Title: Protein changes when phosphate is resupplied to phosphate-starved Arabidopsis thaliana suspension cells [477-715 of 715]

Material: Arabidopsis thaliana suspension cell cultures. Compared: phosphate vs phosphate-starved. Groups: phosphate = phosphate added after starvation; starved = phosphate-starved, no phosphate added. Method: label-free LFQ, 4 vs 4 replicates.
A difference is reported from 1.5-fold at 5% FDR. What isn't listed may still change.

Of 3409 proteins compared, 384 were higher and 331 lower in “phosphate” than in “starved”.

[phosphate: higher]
ECT2 (YTH domain-containing protein ECT2) [Q9LJE5]: 1.7x, 4/4 agree; STP1 (Sugar transport protein 1) [P23586]: 1.7x, 4/4 agree; MAP1A (Methionine aminopeptidase 1A) [Q9SLN5]: 1.7x, 4/4 agree; AT2G04520 (Nucleic acid-binding%2C OB-fold-like protein): 1.7x, 4/4 agree; APE1L (DNA-(apurinic or apyrimidinic site) endonuclease) [Q5XF07]: 1.7x, 4/4 agree; AT1G73180 (Eukaryotic translation initiation factor eIF2A family protein): 1.7x, 3/3 agree; RPL37AC/RPL37AB (Large ribosomal subunit protein eL43y) [Q8RXU5]: 1.7x, 4/4 agree; RPL14A (Large ribosomal subunit protein eL14z) [Q9SIM4]: 1.7x, 4/4 agree; RPL22B (Large ribosomal subunit protein eL22z) [Q9M9W1]: 1.7x, 4/4 agree; AT1G33590 (Leucine-rich repeat (LRR) family protein): 1.7x, 4/4 agree; PRMT11 (Protein arginine N-methyltransferase 1.1) [Q9SU94]: 1.7x, 4/4 agree; XI-K/XI-E/XI-C (Myosin-17) [F4K5J1]: 1.7x, 4/4 agree; At2g23930 (Probable small nuclear ribonucleoprotein G) [O82221]: 1.7x, 4/4 agree; PRMT10 (Protein arginine N-methyltransferase PRMT10) [Q9MAT5]: 1.7x, 4/4 agree.
RH47 (DEAD-box ATP-dependent RNA helicase 47, mitochondrial) [Q8W4E1]: 1.7x, 4/4 agree; SWA1 (Protein SLOW WALKER 1) [O82266]: 1.7x, 4/4 agree; DCAF1 (DDB1- and CUL4-associated factor homolog 1) [Q9M086]: 1.7x, 4/4 agree; LIS (U4/U6 small nuclear ribonucleoprotein PRP4-like protein) [O22212]: 1.7x, 4/4 agree; At1g63130 (Pentatricopeptide repeat-containing protein At1g63130, mitochondrial) [Q9CAN0]: 1.7x, 4/4 agree; At3g62310 (Probable pre-mRNA-splicing factor ATP-dependent RNA helicase DEAH2) [Q9LZQ9]: 1.7x, 4/4 agree; AT5G54870.1 (inositol-1%2C4%2C5-trisphosphate 5-phosphatase): 1.7x, 4/4 agree; ABCE2 (ABC transporter E family member 2) [Q8LPJ4]: 1.7x, 4/4 agree; DCP5 (Protein decapping 5) [Q9C658]: 1.7x, 4/4 agree; At5g23390 (polygalacturonase inhibitor (DUF639)) [AT5G23390]: 1.7x, 4/4 agree; RH26 (DEAD-box ATP-dependent RNA helicase 26) [Q9FNM7]: 1.7x, 4/4 agree; RPL13AA (Large ribosomal subunit protein uL13z) [Q9SFU1]: 1.7x, 4/4 agree; At1g03140 (splicing factor Prp18 family protein) [AT1G03140]: 1.7x, 4/4 agree; RPL12B (Large ribosomal subunit protein uL11y) [Q9LFH5]: 1.7x, 4/4 agree.
CCR4-1 (Carbon catabolite repressor protein 4 homolog 1) [Q8W0Z9]: 1.7x, 4/4 agree; LARP6B (La-related protein 6B) [O80567]: 1.7x, 4/4 agree; AT5G53620 (RNA polymerase II degradation factor): 1.7x, 4/4 agree; RPL9B (Large ribosomal subunit protein uL6z/uL6y) [P49209]: 1.7x, 4/4 agree; RGGC (RGG repeats nuclear RNA binding protein C) [Q9LVT8]: 1.7x, 4/4 agree; CRWN2 (Protein CROWDED NUCLEI 2) [Q9SAF6]: 1.7x, 4/4 agree; At2g12550 (ubiquitin-associated (UBA)/TS-N domain-containing protein) [AT2G12550]: 1.7x, 4/4 agree; U2AF65B (Splicing factor U2af large subunit B) [Q8L716]: 1.7x, 4/4 agree; RPL4A (Large ribosomal subunit protein uL4z) [Q9SF40]: 1.7x, 4/4 agree; RPS25B (Small ribosomal subunit protein eS25y) [Q9SIK2]: 1.7x, 4/4 agree; RABA1C (Ras-related protein RABA1c) [Q9FK68]: 1.7x, 4/4 agree; RPL32A (Large ribosomal subunit protein eL32z) [P49211]: 1.6x, 4/4 agree; AT5G24810 (ABC1 family protein): 1.6x, 4/4 agree; At2g03270 (DNA-binding protein) [AT2G03270]: 1.6x, 4/4 agree.
AT5G36230 (ARM repeat superfamily protein): 1.6x, 4/4 agree; AT5G50840 (alpha-taxilin-like protein): 1.6x, 4/4 agree; NMT1 (Phosphoethanolamine N-methyltransferase 1) [Q9FR44]: 1.6x, 4/4 agree; SR34 (Serine/arginine-rich-splicing factor SR34) [O22315]: 1.6x, 4/4 agree; ESP3 (Pre-mRNA-splicing factor ATP-dependent RNA helicase DEAH1) [Q8VY00]: 1.6x, 4/4 agree; BBR (E3 ubiquitin ligase BIG BROTHER-related) [Q9LT17]: 1.6x, 4/4 agree; RPL26A (Large ribosomal subunit protein uL24z) [P51414]: 1.6x, 4/4 agree; TIF3F1 (Eukaryotic translation initiation factor 3 subunit F) [O04202]: 1.6x, 4/4 agree; POLIA (DNA polymerase I A, chloroplastic/mitochondrial) [F4I6M1]: 1.6x, 4/4 agree; BGLU15 (Beta-glucosidase 15) [O64879]: 1.6x, 4/4 agree; SAM2 (S-adenosylmethionine synthase 2) [P17562]: 1.6x, 4/4 agree; SMC2-1 (Structural maintenance of chromosomes protein 2-1) [Q9C5Y4]: 1.6x, 4/4 agree; SAD2 (Importin beta-like SAD2) [F4IRR2]: 1.6x, 4/4 agree; ELP2 (Elongator complex protein 2) [F4I1S7]: 1.6x, 4/4 agree.
AT1G48090 (calcium-dependent lipid-binding family protein): 1.6x, 4/4 agree; At4g38890 (tRNA-dihydrouridine(47) synthase [NAD(P)(+)]-like) [Q9T0J6]: 1.6x, 4/4 agree; RPL4D (Large ribosomal subunit protein uL4y) [P49691]: 1.6x, 4/4 agree; OM64 (Outer envelope protein 64, mitochondrial) [F4KCL7]: 1.6x, 4/4 agree; TPR3 (Topless-related protein 3) [Q84JM4]: 1.6x, 4/4 agree; CHR17 (ISWI chromatin-remodeling complex ATPase CHR17) [F4JY24]: 1.6x, 4/4 agree; RPSaA (Small ribosomal subunit protein uS2z) [Q08682]: 1.6x, 4/4 agree; At1g71350 (eukaryotic translation initiation factor SUI1 family protein) [AT1G71350]: 1.6x, 4/4 agree; XRN3 (5'-3' exoribonuclease 3) [Q9FQ03]: 1.6x, 4/4 agree; AT2G14835 (RING/U-box superfamily protein): 1.6x, 3/3 agree; AGO4 (Protein argonaute 4) [Q9ZVD5]: 1.6x, 4/4 agree; RH3 (DEAD-box ATP-dependent RNA helicase 3, chloroplastic) [Q8L7S8]: 1.6x, 4/4 agree; AT1G52730 (Transducin/WD40 repeat-like superfamily protein): 1.6x, 4/4 agree; RH28 (DEAD-box ATP-dependent RNA helicase 28) [Q9ZRZ8]: 1.6x, 4/4 agree.
MOS1 (Protein MODIFIER OF SNC1 1) [Q9SB63]: 1.6x, 4/4 agree; HSP70-1 (Heat shock 70 kDa protein 1) [P22953]: 1.6x, 4/4 agree; ABCF3 (ABC transporter F family member 3) [Q8H0V6]: 1.6x, 4/4 agree; NHL3 (NDR1/HIN1-like protein 3) [Q9FNH6]: 1.6x, 4/4 agree; RH11 (DEAD-box ATP-dependent RNA helicase 11) [Q8LA13]: 1.6x, 4/4 agree; RS2Z32 (Serine/arginine-rich splicing factor RS2Z32) [Q9FYB7]: 1.6x, 4/4 agree; KIN5C (Kinesin-like protein KIN-5C) [P82266]: 1.6x, 4/4 agree; RPS4B/RPS4A/RPS4D (Small ribosomal subunit protein eS4y) [P49204]: 1.6x, 4/4 agree; CLMP1 (Protein CLMP1) [O48802]: 1.6x, 4/4 agree; UXS1 (UDP-glucuronic acid decarboxylase 1) [Q8VZC0]: 1.6x, 4/4 agree; RPS27A/RPS27B (Small ribosomal subunit protein eS27z) [O64650]: 1.6x, 4/4 agree; ELC (Protein ELC) [Q9LHG8]: 1.6x, 4/4 agree; AT1G03110.1 (Transducin/WD40 repeat-like superfamily protein): 1.6x, 4/4 agree; RPS3A (Small ribosomal subunit protein uS3z) [Q9SIP7]: 1.6x, 4/4 agree.
AT5G20950 (Glycosyl hydrolase family protein): 1.6x, 4/4 agree; EIF4E1 (Eukaryotic translation initiation factor 4E-1) [O23252]: 1.6x, 4/4 agree; RPL22C (Large ribosomal subunit protein eL22y) [Q9FE58]: 1.6x, 4/4 agree; RPL5A (Large ribosomal subunit protein uL18z) [Q8LBI1]: 1.6x, 4/4 agree; ORTH1 (E3 ubiquitin-protein ligase ORTHRUS 1) [Q9FKA7]: 1.6x, 4/4 agree; AT5G43960.2 (Nuclear transport factor 2 (NTF2) family protein with RNA binding (RRM-RBD-RNP motifs) domain-containing protein): 1.6x, 4/4 agree; At1g04430 (Probable methyltransferase PMT8) [Q940J9]: 1.6x, 4/4 agree; At1g19880 (Regulator of chromosome condensation (RCC1) family protein) [AT1G19880]: 1.6x, 4/4 agree; At5g38890 (Nucleic acid-binding%2C OB-fold-like protein) [AT5G38890]: 1.6x, 4/4 agree; ERF1-2/ERF1-3 (Eukaryotic peptide chain release factor subunit 1-2) [Q9LPV8]: 1.6x, 4/4 agree; PAB8 (Polyadenylate-binding protein 8) [Q9FXA2]: 1.6x, 4/4 agree; RPL7C (Large ribosomal subunit protein uL30x) [P60039]: 1.6x, 4/4 agree; RPL13AB (Large ribosomal subunit protein uL13y) [Q9LRX8]: 1.6x, 4/4 agree; RPL7AA (Large ribosomal subunit protein eL8z) [P49692]: 1.6x, 4/4 agree.
CGR2 (Probable pectin methylesterase CGR2) [Q9M2Y6]: 1.6x, 4/4 agree; At3g07320 (O-Glycosyl hydrolases family 17 protein) [AT3G07320]: 1.6x, 4/4 agree; At4g34150 (Calcium-dependent lipid-binding (CaLB domain) family protein) [AT4G34150]: 1.6x, 4/4 agree; AT4G28480 (DNAJ heat shock family protein): 1.6x, 4/4 agree; TUBB8 (Tubulin beta-8 chain) [P29516]: 1.6x, 4/4 agree; TIF3B1 (Eukaryotic translation initiation factor 3 subunit B) [Q9C5Z1]: 1.6x, 4/4 agree; PATL6 (Patellin-6) [Q9SCU1]: 1.6x, 4/4 agree; RANBP1C (Ran-binding protein 1 homolog c) [P92985]: 1.6x, 4/4 agree; At1g07360/At2g29580/At5g07060 (Zinc finger CCCH domain-containing protein 4) [Q9LNV5]: 1.6x, 4/4 agree; SCPL45 (Serine carboxypeptidase-like 45) [Q93Y09]: 1.5x, 4/4 agree; CDC48A (Cell division control protein 48 homolog A) [P54609]: 1.5x, 4/4 agree; CKA4 (Casein kinase II subunit alpha-4, chloroplastic) [O64816]: 1.5x, 4/4 agree; HST (Shikimate O-hydroxycinnamoyltransferase) [Q9FI78]: 1.5x, 4/4 agree; At1g09150 (pseudouridine synthase and archaeosine transglycosylase (PUA) domain-containing protein) [AT1G09150]: 1.5x, 2/2 agree.
At3g06610 (DNA-binding enhancer protein-like protein) [AT3G06610]: 1.5x, 4/4 agree; AT3G62010 (metal ion-binding protein): 1.5x, 4/4 agree; AT4G24270 (EMBRYO DEFECTIVE 140): 1.5x, 4/4 agree; TIF3H1 (Eukaryotic translation initiation factor 3 subunit H) [Q9C5Z2]: 1.5x, 4/4 agree; MSR2 (Protein MANNAN SYNTHESIS-RELATED 2) [Q0WPA5]: 1.5x, 4/4 agree; NCBP (Eukaryotic translation initiation factor NCBP) [Q9FK59]: 1.5x, 4/4 agree; At1g71840 (transducin family protein / WD-40 repeat family protein) [AT1G71840]: 1.5x, 4/4 agree; ORP3B/ORP3A (Oxysterol-binding protein-related protein 3B) [Q9SR33]: 1.5x, 4/4 agree; SPDSYN2 (Spermidine synthase 2) [O48661]: 1.5x, 4/4 agree; HEN2 (DExH-box ATP-dependent RNA helicase DExH10) [Q9ZVW2]: 1.5x, 4/4 agree; CCT2 (T-complex protein 1 subunit beta) [Q940P8]: 1.5x, 4/4 agree; VAMP721/VAMP722 (Vesicle-associated membrane protein 721) [Q9ZTW3]: 1.5x, 4/4 agree; PUX9 (Plant UBX domain-containing protein 9) [Q4V3D3]: 1.5x, 4/4 agree; RPL21E/RPL21A (Large ribosomal subunit protein eL21x/eL21w) [Q9FDZ9]: 1.5x, 4/4 agree.
At1g48570 (zinc finger (Ran-binding) family protein) [AT1G48570]: 1.5x, 4/4 agree; At1g67680 (SRP72 RNA-binding domain-containing protein) [AT1G67680]: 1.5x, 4/4 agree; AT4G02720.1 (Ras-induced vulval development antagonist protein): 1.5x, 4/4 agree; RFC2 (Replication factor C subunit 2) [Q9CAM7]: 1.5x, 4/4 agree; AGO1 (Protein argonaute 1) [O04379]: 1.5x, 4/4 agree; At5g19300 (methyltransferase C9orf114 protein) [AT5G19300]: 1.5x, 4/4 agree; AT4G00930.5 (COP1-interacting protein 4.1): 1.5x, 4/4 agree; AT5G18420 (CCR4-NOT transcription complex subunit): 1.5x, 4/4 agree; TIF3D1 (Eukaryotic translation initiation factor 3 subunit D) [P56820]: 1.5x, 4/4 agree; RPS14B (Small ribosomal subunit protein uS11y) [Q9CAX6]: 1.5x, 4/4 agree; RRP44A (Exosome complex exonuclease RRP44 homolog A) [Q9SHL7]: 1.5x, 4/4 agree; AT3G55220.1 (Cleavage and polyadenylation specificity factor (CPSF) A subunit protein): 1.5x, 4/4 agree; RPS9B (Small ribosomal subunit protein uS4z) [Q9LXG1]: 1.5x, 4/4 agree; RPL19A (Large ribosomal subunit protein eL19x) [Q9SRX2]: 1.5x, 4/4 agree.
At1g79990 (Coatomer subunit beta'-1) [Q9CAA0]: 1.5x, 4/4 agree; MAP2B (Methionine aminopeptidase 2B) [Q56Y85]: 1.5x, 4/4 agree; At3g49470 (Nascent polypeptide-associated complex subunit alpha-like protein 2) [Q94JX9]: 1.5x, 4/4 agree; NERD (Zinc finger CCCH domain-containing protein 19) [Q9SIV5]: 1.5x, 4/4 agree.

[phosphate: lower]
At5g11770 (NADH dehydrogenase [ubiquinone] iron-sulfur protein 7, mitochondrial) [Q42577]: 1.6x, 4/4 agree; RPL31 (Large ribosomal subunit protein bL31c) [Q9FWS4]: 1.6x, 4/4 agree; AT4G38350.1 (Patched family protein): 1.6x, 4/4 agree; At3g20100 (cytochrome P450%2C family 705%2C subfamily A%2C polypeptide 19) [AT3G20100]: 1.6x, 4/4 agree; CRD1 (Magnesium-protoporphyrin IX monomethyl ester [oxidative] cyclase, chloroplastic) [Q9M591]: 1.6x, 4/4 agree; CHLI1/CHLI2 (Magnesium-chelatase subunit ChlI-1, chloroplastic) [P16127]: 1.6x, 4/4 agree; MFP2 (Peroxisomal fatty acid beta-oxidation multifunctional protein MFP2) [Q9ZPI5]: 1.6x, 4/4 agree; AT2G35820 (ureidoglycolate hydrolase): 1.6x, 4/4 agree; NIFU2 (NifU-like protein 2, chloroplastic) [Q93W20]: 1.6x, 4/4 agree; NDPK2 (Nucleoside diphosphate kinase II, chloroplastic) [O64903]: 1.6x, 4/4 agree; PPC1 (Phosphoenolpyruvate carboxylase 1) [Q9MAH0]: 1.6x, 4/4 agree; GSTL3 (Glutathione S-transferase L3) [Q9LZ06]: 1.6x, 3/3 agree; AT5G15640 (Mitochondrial substrate carrier family protein): 1.6x, 4/4 agree; PYR1 (Abscisic acid receptor PYR1) [O49686]: 1.6x, 4/4 agree; At1g04040 (HAD superfamily%2C subfamily IIIB acid phosphatase) [AT1G04040]: 1.6x, 4/4 agree.
THIC (Phosphomethylpyrimidine synthase, chloroplastic) [O82392]: 1.6x, 4/4 agree; AKR4C8 (Aldo-keto reductase family 4 member C8) [O80944]: 1.6x, 4/4 agree; NIR1 (Ferredoxin--nitrite reductase, chloroplastic) [Q39161]: 1.6x, 4/4 agree; At5g49555 (FAD/NAD(P)-binding oxidoreductase family protein) [AT5G49555]: 1.6x, 4/4 agree; ENO2 (Bifunctional enolase 2/transcriptional activator) [P25696]: 1.6x, 4/4 agree; HSP90-7 (Endoplasmin homolog) [Q9STX5]: 1.6x, 4/4 agree; NAGK (Acetylglutamate kinase, chloroplastic) [Q9SCL7]: 1.6x, 4/4 agree; DXR (1-deoxy-D-xylulose 5-phosphate reductoisomerase, chloroplastic) [Q9XFS9]: 1.6x, 4/4 agree; UP3 (Stress-response A/B barrel domain-containing protein UP3) [Q9SIP1]: 1.6x, 4/4 agree; PDIL1-2 (Protein disulfide isomerase-like 1-2) [Q9SRG3]: 1.6x, 4/4 agree; FBA1 (Fructose-bisphosphate aldolase 1, chloroplastic) [Q9SJU4]: 1.6x, 4/4 agree; OEP163 (Outer envelope pore protein 16-3, chloroplastic/mitochondrial) [O48528]: 1.6x, 4/4 agree; AT1G35220 (FAM91 carboxy-terminus protein): 1.6x, 3/3 agree; NRPD1 (DNA-directed RNA polymerase IV subunit 1) [Q9LQ02]: 1.6x, 4/4 agree; NIT2 (Nitrilase 2) [P32962]: 1.6x, 4/4 agree.
AT3G61540.1 (alpha/beta-Hydrolases superfamily protein): 1.6x, 4/4 agree; ITPK4 (Inositol 1,3,4-trisphosphate 5/6-kinase 4) [O80568]: 1.6x, 4/4 agree; AHA1 (ATPase 1, plasma membrane-type) [P20649]: 1.6x, 4/4 agree; ALA2 (Phospholipid-transporting ATPase 2) [P98205]: 1.6x, 4/4 agree; DHAR3 (Glutathione S-transferase DHAR3, chloroplastic) [Q8LE52]: 1.6x, 4/4 agree; VEP1 (3-oxo-Delta(4,5)-steroid 5-beta-reductase) [Q9STX2]: 1.6x, 4/4 agree; AT1G78150 (N-lysine methyltransferase): 1.6x, 4/4 agree; LYM2 (LysM domain-containing GPI-anchored protein 2) [O23006]: 1.6x, 4/4 agree; RD21B (Probable cysteine protease RD21B) [Q9FMH8]: 1.6x, 4/4 agree; SUR1 (S-alkyl-thiohydroximate lyase SUR1) [Q9SIV0]: 1.6x, 4/4 agree; PYRD (Dihydroorotate dehydrogenase (quinone), mitochondrial) [P32746]: 1.6x, 4/4 agree; CRT1 (Calreticulin-1) [O04151]: 1.6x, 4/4 agree; SSL5 (Protein STRICTOSIDINE SYNTHASE-LIKE 5) [Q9CAZ7]: 1.6x, 4/4 agree; ISPH (4-hydroxy-3-methylbut-2-enyl diphosphate reductase, chloroplastic) [Q94B35]: 1.6x, 4/4 agree; TKL-2 (Transketolase-2, chloroplastic) [F4IW47]: 1.6x, 4/4 agree.
HISN1A (ATP phosphoribosyltransferase 1, chloroplastic) [Q9S762]: 1.6x, 4/4 agree; PBC1/PBC2 (Proteasome subunit beta type-3-A) [Q9XI05]: 1.5x, 4/4 agree; At4g24830 (Argininosuccinate synthase, chloroplastic) [Q9SZX3]: 1.5x, 4/4 agree; CLPX1 (CLP protease regulatory subunit CLPX1, mitochondrial) [Q9FK07]: 1.5x, 4/4 agree; BOU (Mitochondrial carnitine/acylcarnitine carrier-like protein) [Q93XM7]: 1.5x, 4/4 agree; At5g47030 (ATP synthase subunit delta', mitochondrial) [Q96252]: 1.5x, 4/4 agree; TRXM2 (Thioredoxin M2, chloroplastic) [Q9SEU8]: 1.5x, 4/4 agree; RIDA (Reactive Intermediate Deaminase A, chloroplastic) [Q94JQ4]: 1.5x, 4/4 agree; PMM (Phosphomannomutase) [O80840]: 1.5x, 4/4 agree; ALDH10A9 (Aminoaldehyde dehydrogenase ALDH10A9, peroxisomal) [Q9STS1]: 1.5x, 4/4 agree; CYTC-2 (Cytochrome c-2) [Q9T0G2]: 1.5x, 4/4 agree; At5g10160 (Thioesterase superfamily protein) [AT5G10160]: 1.5x, 4/4 agree; AT4G38220 (Peptidase M20/M25/M40 family protein): 1.5x, 4/4 agree; SFR2 (Galactolipid galactosyltransferase SFR2, chloroplastic) [Q93Y07]: 1.5x, 4/4 agree; AT3G15290 (3-hydroxyacyl-CoA dehydrogenase family protein): 1.5x, 4/4 agree.
DVR (Divinyl chlorophyllide a 8-vinyl-reductase, chloroplastic) [Q1H537]: 1.5x, 4/4 agree; GDPDL3 (Glycerophosphodiester phosphodiesterase GDPDL3) [Q9SZ11]: 1.5x, 4/4 agree; AT1G17100.1 (SOUL heme-binding family protein): 1.5x, 4/4 agree; ALDH10A8 (Aminoaldehyde dehydrogenase ALDH10A8, chloroplastic) [Q9S795]: 1.5x, 4/4 agree; TOM5 (Mitochondrial import receptor subunit TOM5 homolog) [Q9SD80]: 1.5x, 4/4 agree; AT3G53560 (Tetratricopeptide repeat (TPR)-like superfamily protein): 1.5x, 4/4 agree; TIL (Temperature-induced lipocalin-1) [Q9FGT8]: 1.5x, 4/4 agree; NDA1 (Internal alternative NAD(P)H-ubiquinone oxidoreductase A1, mitochondrial) [Q8GWA1]: 1.5x, 4/4 agree; MDH1 (Malate dehydrogenase 1, cytoplasmic) [P93819]: 1.5x, 4/4 agree; PGK1 (Phosphoglycerate kinase 1, chloroplastic) [Q9LD57]: 1.5x, 4/4 agree; ALDH7B4 (Aldehyde dehydrogenase family 7 member B4) [Q9SYG7]: 1.5x, 4/4 agree; At4g10100 (Molybdopterin synthase sulfur carrier subunit) [Q9S7A3]: 1.5x, 3/3 agree; OASA1 (Cysteine synthase 1) [P47998]: 1.5x, 4/4 agree; EXLA3 (Expansin-like A3) [Q9LZT5]: 1.5x, 4/4 agree; SUS1 (Sucrose synthase 1) [P49040]: 1.5x, 4/4 agree.
At2g27680 (NAD(P)-linked oxidoreductase superfamily protein) [AT2G27680]: 1.5x, 4/4 agree; AT5G48440 (FAD-dependent oxidoreductase family protein): 1.5x, 4/4 agree; ECR1 (NEDD8-activating enzyme E1 catalytic subunit) [O65041]: 1.5x, 4/4 agree; AT3G56130 (biotin/lipoyl attachment domain-containing protein): 1.5x, 4/4 agree; ICDH (Peroxisomal isocitrate dehydrogenase [NADP]) [Q9SLK0]: 1.5x, 4/4 agree; CFBP1 (Fructose-1,6-bisphosphatase 1, chloroplastic) [P25851]: 1.5x, 4/4 agree; AT3G17020 (Adenine nucleotide alpha hydrolases-like superfamily protein): 1.5x, 4/4 agree; COX6A (Cytochrome c oxidase subunit 6a, mitochondrial) [Q9T070]: 1.5x, 4/4 agree; AKR4C11 (Aldo-keto reductase family 4 member C11) [Q9M338]: 1.5x, 4/4 agree; LEA14 (Probable desiccation-related protein LEA14) [O03983]: 1.5x, 4/4 agree; ACO4 (1-aminocyclopropane-1-carboxylate oxidase 4) [Q06588]: 1.5x, 4/4 agree; HGO (Homogentisate 1,2-dioxygenase) [Q9ZRA2]: 1.5x, 4/4 agree; At4g09670 (Uncharacterized oxidoreductase At4g09670) [Q9SZ83]: 1.5x, 4/4 agree; At3g45770 (Enoyl-[acyl-carrier-protein] reductase, mitochondrial) [Q8LCU7]: 1.5x, 4/4 agree; At3g57050 (Cystathionine beta-lyase, chloroplastic) [P53780]: 1.5x, 4/4 agree.
RFNR2 (Ferredoxin--NADP reductase, root isozyme 2, chloroplastic) [Q9S9P8]: 1.5x, 4/4 agree; AT3G54440 (glycoside hydrolase family 2 protein): 1.5x, 4/4 agree; At5g08100 (Isoaspartyl peptidase/L-asparaginase 1) [P50287]: 1.5x, 4/4 agree; MSL1 (Mechanosensitive ion channel protein 1, mitochondrial) [Q8VZL4]: 1.5x, 4/4 agree; At3g13930 (Dihydrolipoyllysine-residue acetyltransferase component 2 of pyruvate dehydrogenase complex, mitochondrial) [Q8RWN9]: 1.5x, 4/4 agree.